**Rbbp8 (DNA endonuclease RBBP8), Mus musculus**

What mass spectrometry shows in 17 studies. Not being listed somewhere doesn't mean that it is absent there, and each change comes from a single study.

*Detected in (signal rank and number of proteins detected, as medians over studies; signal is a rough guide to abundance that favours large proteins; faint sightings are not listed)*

IMG microglial cells; #2700 of 8100 (1 study)
ML-1 cells; #3500 of 7000 (1 study)
E0771 cells; #3500 of 6000 (1 study)
spermatocytes; #4000 of 7000 (1 study)
round spermatids; #4800 of 7000 (1 study)
lymph node T cells; #4800 of 7000 (1 study)

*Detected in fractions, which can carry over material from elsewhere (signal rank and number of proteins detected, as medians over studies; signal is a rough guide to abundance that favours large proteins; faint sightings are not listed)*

bone marrow, membranes; #2100 of 8900 (1 study)

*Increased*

anti-IgM + anti-CD40 (40 h) vs naive, in B cells purified from lymph nodes of adult C57BL/6 mice: quantified only in IgM + CD40 (n=3)
anti-IgM + anti-CD40 + IL-4 (40 h) vs naive, in B cells purified from lymph nodes of adult C57BL/6 mice: quantified only in IgM + CD40 + IL-4 (n=3)
anti-IgM + IL-4 (40 h) vs naive, in B cells purified from lymph nodes of adult C57BL/6 mice: quantified only in IgM + IL-4 (n=3)
Acly shRNA knockdown vs control, in mouse C3H10T1/2 cells: 2.9-fold (n=3)
CD3/CD28 stimulation for 48 h vs not stimulated, Foxk1 knockout, in CD8+ T cells from wild-type mice: quantified only in KO 48 h (n=4)

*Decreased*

TLR9 ligand added vs none, in Rock1 knockout B cells stimulated with anti-IgM and anti-CD40, in splenic CD23+ B cells from mice, purified and stimulated in vitro: 1.4-fold (n=4)
Compound 27 Elovl1 inhibitor (7 days) vs vehicle, in membrane fraction of bone marrow cells from INR leukemic mice co-cultured with bone marrow endothelial cells: 2.5-fold (n=3)
round spermatids vs late diplotene spermatocytes, in sorted male germ cells from mouse testis: 1.6-fold (n=3)

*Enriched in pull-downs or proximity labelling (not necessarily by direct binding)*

BirA*-LSD1 pull-down vs BirA*-NLS, before retinoic acid, in streptavidin pull-downs from mouse embryonic stem cells stably expressing BirA* fusion proteins: 6-fold (n=4)
BirA*-LSD1 pull-down vs BirA*-NLS, retinoic acid for 24 h, in streptavidin pull-downs from mouse embryonic stem cells stably expressing BirA* fusion proteins: 7-fold (n=4)
BirA*-LSD1 pull-down vs BirA*-NLS, retinoic acid for 66 h, in streptavidin pull-downs from mouse embryonic stem cells stably expressing BirA* fusion proteins: 15-fold (n=4)
TRF2 ChIP vs IgG ChIP, in ChIP pull-downs of crosslinked chromatin from mouse R1E embryonic stem cells: 92-fold (n=4)
KLF5 antibody pull-down vs IgG control, in anti-KLF5 and control IgG immunoprecipitations from mouse E14 embryonic stem cells: quantified only in ESC KLF5 (n=3)

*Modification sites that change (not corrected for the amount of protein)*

S233 phosphorylation (Q80YR6): quizartinib (24 h) vs untreated, in mouse Ba/F3 cells expressing FLT3-ITD with the insertion in the juxtamembrane domain: 3.2-fold lower (n=4)
S233 phosphorylation (Q80YR6): 4OHT induction of cRAF-ErT2 (2 h) vs non-induced, both with DMSO, in Erk1-knockout, Erk2-null mouse embryonic stem cells expressing analogue-sensitive Erk2 Q103A and inducible cRAF-ErT2: 1.5-fold higher (n=3)
S326 phosphorylation (Q80YR6): Fgfr2 lacking exon 18 overexpression vs GFP, in mouse NMuMG mammary epithelial cells stably expressing the indicated construct: 1.9-fold lower (n=4)
S326 phosphorylation (Q80YR6): Fgfr2 lacking exon 18 vs full-length Fgfr2, in mouse NMuMG mammary epithelial cells stably expressing the indicated construct: 1.5-fold lower (n=4)
S710 phosphorylation (Q80YR6): quizartinib (24 h) vs untreated, in mouse Ba/F3 cells expressing FLT3-ITD with the insertion in the juxtamembrane domain: 2-fold lower (n=4)
S720 phosphorylation (Q80YR6): etoposide (0.5 µM, 4 h) vs untreated, in mouse embryonic stem cells grown in SILAC medium: 1.5-fold higher (n=2)
T315 phosphorylation (Q80YR6): Fgfr2 lacking exon 18 overexpression vs GFP, in mouse NMuMG mammary epithelial cells stably expressing the indicated construct: 1.8-fold lower (n=4)